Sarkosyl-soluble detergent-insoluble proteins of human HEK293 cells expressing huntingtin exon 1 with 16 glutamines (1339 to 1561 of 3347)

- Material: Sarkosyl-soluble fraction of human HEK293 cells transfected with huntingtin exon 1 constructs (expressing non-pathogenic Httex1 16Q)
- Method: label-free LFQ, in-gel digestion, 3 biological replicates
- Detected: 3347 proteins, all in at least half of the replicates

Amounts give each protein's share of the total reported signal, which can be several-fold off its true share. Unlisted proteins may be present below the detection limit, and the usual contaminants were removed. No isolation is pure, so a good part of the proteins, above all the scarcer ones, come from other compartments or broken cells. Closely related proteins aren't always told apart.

rank,gene,name,abundance (ppm),usual location
1339,PRKAR2A,cAMP-dependent protein kinase type II-alpha regulatory subunit,44,cytoplasm and cell membrane
1340,SYF2,Pre-mRNA-splicing factor SYF2,44,nucleus
1341,ZMYM3,Zinc finger MYM-type protein 3,44,nucleus
1342,VCAN,Versican core protein,44,secreted and extracellular space
1343,EZH2,Histone-lysine N-methyltransferase EZH2,44,nucleus
1344,ZNF598,E3 ubiquitin-protein ligase ZNF598,44,cytoplasm and cytosol
1345,STAG1,Cohesin subunit SA-1,44,nucleus and chromosome
1346,PHF14,PHD finger protein 14,44,nucleus and chromosome
1347,RBM5,RNA-binding protein 5,43,nucleus
1348,LCOR,Ligand-dependent corepressor,43,nucleus
1349,NBN,Nibrin,43,nucleus and chromosome
1350,SRP54,Signal recognition particle subunit SRP54,43,nucleus and cytoplasm
1351,CNOT2,CCR4-NOT transcription complex subunit 2,43,cytoplasm and nucleus
1352,DNAJB6,DnaJ homolog subfamily B member 6,43,cytoplasm and perinuclear region
1353,RCOR1,REST corepressor 1,43,nucleus
1354,TIMM8A,Mitochondrial import inner membrane translocase subunit Tim8 A,43,mitochondrion
1355,CHD7,Chromodomain-helicase-DNA-binding protein 7,43,nucleus and nucleolus
1356,SUN1,SUN domain-containing protein 1,43,nucleus
1357,TRMT61A,tRNA (adenine(58)-N(1))-methyltransferase catalytic subunit TRMT61A,43,nucleus
1358,PPIL4,Peptidyl-prolyl cis-trans isomerase-like 4,42,nucleus
1359,MKRN2,E3 ubiquitin-protein ligase makorin-2,42,cytoplasm and nucleus
1360,GNAI1,Guanine nucleotide-binding protein G(i) subunit alpha-1,42,nucleus and cytoplasm
1361,CDK7,Cyclin-dependent kinase 7,42,nucleus and cytoplasm
1362,UBE2D2/UBE2D3,Ubiquitin-conjugating enzyme E2 D2,42,
1363,KIF20B,Kinesin-like protein KIF20B,42,nucleus and cytoplasm
1364,GNA11,Guanine nucleotide-binding protein subunit alpha-11,42,cell membrane and cytoplasm
1365,VAPA,Vesicle-associated membrane protein-associated protein A,42,endoplasmic reticulum and cell membrane
1366,BRPF1,Peregrin,42,nucleus and chromosome
1367,NEPRO,Nucleolus and neural progenitor protein,42,nucleus and nucleolus
1368,PPIL2,RING-type E3 ubiquitin-protein ligase PPIL2,42,nucleus
1369,CACYBP,Calcyclin-binding protein,42,nucleus and cytoplasm
1370,MRM3,"rRNA methyltransferase 3, mitochondrial",42,mitochondrion
1371,GTF2H1,General transcription factor IIH subunit 1,42,nucleus
1372,NSUN2,RNA cytosine C(5)-methyltransferase NSUN2,42,nucleus and nucleolus
1373,INTS14,Integrator complex subunit 14,42,nucleus
1374,CNOT10,CCR4-NOT transcription complex subunit 10,41,cytoplasm and nucleus
1375,P4HA1,Prolyl 4-hydroxylase subunit alpha-1,41,endoplasmic reticulum
1376,NOMO1,BOS complex subunit NOMO1,41,endoplasmic reticulum
1377,SPECC1L,Cytospin-A,41,cytoplasm and cytoskeleton
1378,UTP23,rRNA-processing protein UTP23 homolog,41,nucleus and nucleolus
1379,MAX,Protein max,41,nucleus and cell projection
1380,MRPS6,Small ribosomal subunit protein bS6m,41,mitochondrion
1381,UBN2,Ubinuclein-2,41,
1382,COX5B,"Cytochrome c oxidase subunit 5B, mitochondrial",41,mitochondrion
1383,ARRB2,Beta-arrestin-2,41,cytoplasm and nucleus
1384,CUL9,Cullin-9,41,cytoplasm
1385,ZNF281,Zinc finger protein 281,41,nucleus
1386,RP2,Protein XRP2,40,cell membrane and cell projection
1387,MRPL40,Large ribosomal subunit protein mL40,40,mitochondrion
1388,PLK1,Serine/threonine-protein kinase PLK1,40,nucleus and chromosome
1389,ZC3H7A,Zinc finger CCCH domain-containing protein 7A,40,nucleus
1390,SMN1,Survival motor neuron protein,40,nucleus and gem
1391,MRPS7,Small ribosomal subunit protein uS7m,40,mitochondrion
1392,MRPL46,Large ribosomal subunit protein mL46,40,mitochondrion
1393,AIFM1,"Apoptosis-inducing factor 1, mitochondrial",40,mitochondrion and cytoplasm
1394,RBM27,RNA-binding protein 27,40,cytoplasm and nucleus
1395,DENR,Density-regulated protein,40,cytoplasm
1396,IPO5,Importin-5,40,cytoplasm and nucleus
1397,YME1L1,ATP-dependent zinc metalloprotease YME1L1,40,mitochondrion
1398,KMT2C,Histone-lysine N-methyltransferase 2C,40,nucleus
1399,IKBIP,Inhibitor of nuclear factor kappa-B kinase-interacting protein,40,endoplasmic reticulum
1400,LUZP1,Leucine zipper protein 1,40,cytoplasm and cytoskeleton
1401,RPUSD3,Mitochondrial mRNA pseudouridine synthase RPUSD3,40,mitochondrion
1402,TFIP11,Tuftelin-interacting protein 11,40,cytoplasm and nucleus
1403,NFYC,Nuclear transcription factor Y subunit gamma,39,nucleus
1404,HADHA,"Trifunctional enzyme subunit alpha, mitochondrial",39,mitochondrion
1405,ATAD2B,ATPase family AAA domain-containing protein 2B,39,nucleus
1406,TOPBP1,DNA topoisomerase 2-binding protein 1,39,nucleus and chromosome
1407,RAI1,Retinoic acid-induced protein 1,39,cytoplasm and nucleus
1408,TXLNG,Gamma-taxilin,39,nucleus and cytoplasm
1409,AURKA,Aurora kinase A,39,cytoplasm and cytoskeleton
1410,DUSP11,RNA/RNP complex-1-interacting phosphatase,39,nucleus
1411,C3,Complement C3,39,secreted and cell surface
1412,PKP2,Plakophilin-2,39,nucleus and cell junction
1413,PHGDH,D-3-phosphoglycerate dehydrogenase,39,
1414,FKBP4,Peptidyl-prolyl cis-trans isomerase FKBP4,39,cytoplasm and cytosol
1415,SAP30BP,SAP30-binding protein,38,nucleus
1416,MED4,Mediator of RNA polymerase II transcription subunit 4,38,nucleus
1417,AP2A1,AP-2 complex subunit alpha-1,38,cell membrane and membrane
1418,CWC25,Pre-mRNA-splicing factor CWC25 homolog,38,nucleus
1419,CWC27,Spliceosome-associated protein CWC27 homolog,38,nucleus
1420,RRAS2,Ras-related protein R-Ras2,38,cell membrane and Golgi
1421,ELAVL2/ELAVL4,ELAV-like protein 2,38,
1422,FOXC1,Forkhead box protein C1,38,nucleus
1423,TPT1,Translationally-controlled tumor protein,38,cytoplasm
1424,TJP2,Tight junction protein 2,38,cell junction and adherens junction
1425,LEO1,RNA polymerase-associated protein LEO1,38,nucleus
1426,SEC22B,Vesicle-trafficking protein SEC22b,38,endoplasmic reticulum and Golgi
1427,ATAD5,ATPase family AAA domain-containing protein 5,37,nucleus
1428,SLC25A1,"Tricarboxylate transport protein, mitochondrial",37,mitochondrion
1429,PDHA1,"Pyruvate dehydrogenase E1 component subunit alpha, somatic form, mitochondrial",37,mitochondrion
1430,ITPR3,"Inositol 1,4,5-trisphosphate-gated calcium channel ITPR3",37,endoplasmic reticulum and cytoplasmic vesicle
1431,CTSD,Cathepsin D,37,lysosome and melanosome
1432,METAP2,Methionine aminopeptidase 2,37,cytoplasm
1433,HMGA2,High mobility group protein HMGI-C,37,nucleus
1434,RNMT,mRNA cap guanine-N(7) methyltransferase,37,nucleus
1435,MEX3A,RNA-binding protein MEX3A,37,cytoplasm and nucleus
1436,CCNA2,Cyclin-A2,37,nucleus and cytoplasm
1437,APOD,Apolipoprotein D,37,secreted
1438,MCAT,"Malonyl-CoA-acyl carrier protein transacylase, mitochondrial",37,mitochondrion
1439,BUD23,18S rRNA (guanine-N(7))-methyltransferase,37,nucleus and nucleoplasm
1440,NAA40,N-alpha-acetyltransferase 40,37,cytoplasm and nucleus
1441,MAPRE1,Microtubule-associated protein RP/EB family member 1,36,cytoplasm and cytoskeleton
1442,GDI2,Rab GDP dissociation inhibitor beta,36,cytoplasm and membrane
1443,ZCCHC9,Zinc finger CCHC domain-containing protein 9,36,nucleus and nucleolus
1444,NEDD8,Ubiquitin-like protein NEDD8,36,nucleus
1445,CDK9,Cyclin-dependent kinase 9,36,nucleus and cytoplasm
1446,ZFHX4,Zinc finger homeobox protein 4,36,nucleus
1447,PHF20L1,PHD finger protein 20-like protein 1,36,nucleus
1448,DHX57,Putative ATP-dependent RNA helicase DHX57,36,
1449,TUFM,"Elongation factor Tu, mitochondrial",36,mitochondrion
1450,ARHGEF2,Rho guanine nucleotide exchange factor 2,36,cytoplasm and cytoskeleton
1451,MOGS,Mannosyl-oligosaccharide glucosidase,36,endoplasmic reticulum
1452,RYBP,RING1 and YY1-binding protein,36,nucleus and cytoplasm
1453,ST13/ST13P5/ST13P4,Hsc70-interacting protein,36,cytoplasm
1454,GTF2H4,General transcription factor IIH subunit 4,36,nucleus
1455,BIRC5,Baculoviral IAP repeat-containing protein 5,36,cytoplasm and nucleus
1456,TASOR2,Protein TASOR 2,36,
1457,CBX2,Chromobox protein homolog 2,36,nucleus and chromosome
1458,RAD18,E3 ubiquitin-protein ligase RAD18,36,nucleus and cytoplasm
1459,CDK2,Cyclin-dependent kinase 2,36,cytoplasm and cytoskeleton
1460,TAF6,Transcription initiation factor TFIID subunit 6,35,nucleus
1461,NKTR,NK-tumor recognition protein,35,cell membrane
1462,ZNF644,Zinc finger protein 644,35,nucleus
1463,CPVL,Probable serine carboxypeptidase CPVL,35,
1464,ZNF444,Zinc finger protein 444,35,nucleus
1465,ZBTB33,Transcriptional regulator Kaiso,35,nucleus and cytoplasm
1466,RNF114,E3 ubiquitin-protein ligase RNF114,35,cytoplasm and nucleus
1467,ARID3B,AT-rich interactive domain-containing protein 3B,35,nucleus
1468,PPL,Periplakin,34,cell junction and desmosome
1469,ATP6V0A1,V-type proton ATPase 116 kDa subunit a 1,34,cytoplasmic vesicle and clathrin-coated vesicle membrane
1470,PNMA1,Paraneoplastic antigen Ma1,34,nucleus and nucleolus
1471,NXT1,NTF2-related export protein 1,34,nucleus and cytoplasm
1472,FAM50A,Protein FAM50A,34,nucleus
1473,METTL16,RNA N(6)-adenosine-methyltransferase METTL16,34,nucleus and cytoplasm
1474,ISY1,Pre-mRNA-splicing factor ISY1 homolog,34,nucleus
1475,KRAS,GTPase KRas,34,cell membrane and endomembrane system
1476,LARP7,La-related protein 7,34,nucleus and nucleoplasm
1477,CEP55,Centrosomal protein of 55 kDa,34,cytoplasm and cytoskeleton
1478,ANAPC10,Anaphase-promoting complex subunit 10,34,
1479,LRWD1,Leucine-rich repeat and WD repeat-containing protein 1,34,nucleus and chromosome
1480,HSD17B4,Peroxisomal multifunctional enzyme type 2,34,peroxisome
1481,PACSIN3,Protein kinase C and casein kinase substrate in neurons protein 3,34,cytoplasm and cell membrane
1482,RALA,Ras-related protein Ral-A,33,cell membrane and cleavage furrow
1483,GLUL,Glutamine synthetase,33,cytoplasm and cytosol
1484,PDCD6,Programmed cell death protein 6,33,endoplasmic reticulum and cytoplasmic vesicle
1485,INTS11,Integrator complex subunit 11,33,nucleus and cytoplasm
1486,MBNL1,Muscleblind-like protein 1,33,nucleus and cytoplasm
1487,CDYL,Chromodomain Y-like protein,33,nucleus and chromosome
1488,AFG3L2,Mitochondrial inner membrane m-AAA protease component AFG3L2,33,mitochondrion
1489,AP3B1,AP-3 complex subunit beta-1,33,cytoplasmic vesicle and clathrin-coated vesicle membrane
1490,MARK2,Serine/threonine-protein kinase MARK2,33,cell membrane and cytoplasm
1491,BOLA2,BolA-like protein 2,33,cytoplasm and nucleus
1492,DOCK7,Dedicator of cytokinesis protein 7,33,cell projection and axon
1493,MYO5A,Unconventional myosin-Va,33,
1494,PELO,Protein pelota homolog,33,cytoplasm
1495,DYNC1H1,Cytoplasmic dynein 1 heavy chain 1,33,cytoplasm and cytoskeleton
1496,TAF4,Transcription initiation factor TFIID subunit 4,33,nucleus
1497,RPP25,Ribonuclease P protein subunit p25,33,nucleus and nucleolus
1498,GSDMA,Gasdermin-A,33,cytoplasm and perinuclear region
1499,MBIP,MAP3K12-binding inhibitory protein 1,33,nucleus and cytoplasm
1500,DSTN,Destrin,33,
1501,APTX,Aprataxin,33,nucleus and nucleoplasm
1502,PCF11,Pre-mRNA cleavage complex 2 protein Pcf11,33,nucleus
1503,ASCC3,Activating signal cointegrator 1 complex subunit 3,33,nucleus and cytoplasm
1504,NARS1,"Asparagine--tRNA ligase, cytoplasmic",33,cytoplasm
1505,SETD3,Actin-histidine N-methyltransferase,33,cytoplasm and nucleus
1506,DNAJC7,DnaJ homolog subfamily C member 7,33,cytoplasm and nucleus
1507,ANXA5,Annexin A5,33,
1508,PPIL3,Peptidyl-prolyl cis-trans isomerase-like 3,32,
1509,NR2F2,COUP transcription factor 2,32,nucleus
1510,CENPC,Centromere protein C,32,nucleus and chromosome
1511,GATAD2B,Transcriptional repressor p66-beta,32,nucleus and chromosome
1512,RADX,RPA-related protein RADX,32,chromosome
1513,PEBP1,Phosphatidylethanolamine-binding protein 1,32,cytoplasm
1514,HSPH1,Heat shock protein 105 kDa,32,cytoplasm
1515,EEFSEC,Selenocysteine-specific elongation factor,32,cytoplasm and nucleus
1516,IMPDH2,Inosine-5'-monophosphate dehydrogenase 2,32,cytoplasm and nucleus
1517,NCCRP1,F-box only protein 50,32,cytoplasm
1518,RAD51,DNA repair protein RAD51 homolog 1,32,nucleus and cytoplasm
1519,TAGLN2,Transgelin-2,32,
1520,ARL6IP4,ADP-ribosylation factor-like protein 6-interacting protein 4,32,nucleus and nucleolus
1521,CSNK1G3,Casein kinase I isoform gamma-3,32,cytoplasm
1522,TBL1XR1,F-box-like/WD repeat-containing protein TBL1XR1,32,nucleus
1523,HSD17B10,3-hydroxyacyl-CoA dehydrogenase type-2,32,mitochondrion
1524,POP5,Ribonuclease P/MRP protein subunit POP5,32,nucleus and nucleolus
1525,RFX1,MHC class II regulatory factor RFX1,32,nucleus
1526,ORC4,Origin recognition complex subunit 4,32,nucleus
1527,EVPL,Envoplakin,31,cell junction and desmosome
1528,RAI14,Ankycorbin,31,cytoplasm and cytoskeleton
1529,AK2,"Adenylate kinase 2, mitochondrial",31,mitochondrion
1530,BRD8,Bromodomain-containing protein 8,31,nucleus
1531,ANAPC16,Anaphase-promoting complex subunit 16,31,cytoplasm and nucleus
1532,ARPC5L,Actin-related protein 2/3 complex subunit 5-like protein,31,cytoplasm and cytoskeleton
1533,KAT6A,Histone acetyltransferase KAT6A,31,nucleus and nucleolus
1534,STUB1,E3 ubiquitin-protein ligase CHIP,31,cytoplasm and nucleus
1535,UBP1,Upstream-binding protein 1,31,nucleus
1536,RBPJ,Recombining binding protein suppressor of hairless,31,nucleus and cytoplasm
1537,DLG1,Disks large homolog 1,31,cell membrane and basolateral cell membrane
1538,ZNF384,Zinc finger protein 384,31,nucleus
1539,DNAJC10,DnaJ homolog subfamily C member 10,31,endoplasmic reticulum
1540,S100A11,Protein S100-A11,31,cytoplasm and nucleus
1541,INTS4,Integrator complex subunit 4,31,nucleus and cytoplasm
1542,ANAPC1,Anaphase-promoting complex subunit 1,30,
1543,MRPS22,Small ribosomal subunit protein mS22,30,mitochondrion
1544,MAP9,Microtubule-associated protein 9,30,cytoplasm and cytoskeleton
1545,RBM7,RNA-binding protein 7,30,nucleus and nucleoplasm
1546,HIRA,Protein HIRA,30,nucleus and pml body
1547,CCNB2,G2/mitotic-specific cyclin-B2,30,
1548,BRD7,Bromodomain-containing protein 7,30,nucleus and chromosome
1549,DDX55,ATP-dependent RNA helicase DDX55,30,nucleus and nucleoplasm
1550,PHF8,Histone lysine demethylase PHF8,30,nucleus and nucleolus
1551,PALS1,Protein PALS1,30,Golgi and cell membrane
1552,PHRF1,PHD and RING finger domain-containing protein 1,30,
1553,WARS2,"Tryptophan--tRNA ligase, mitochondrial",30,mitochondrion
1554,MRPS27,Small ribosomal subunit protein mS27,30,cytoplasm and mitochondrion
1555,GLO1,Lactoylglutathione lyase,30,
1556,PIK3C2A,Phosphatidylinositol 4-phosphate 3-kinase C2 domain-containing subunit alpha,30,cell membrane and cytoplasmic vesicle
1557,TAF10,Transcription initiation factor TFIID subunit 10,30,nucleus
1558,ATP5PO,"ATP synthase peripheral stalk subunit OSCP, mitochondrial",30,mitochondrion
1559,KLF16,Krueppel-like factor 16,30,nucleus
1560,TIMM50,Mitochondrial import inner membrane translocase subunit TIM50,30,mitochondrion and nucleus
1561,AP2M1,AP-2 complex subunit mu,30,cell membrane and membrane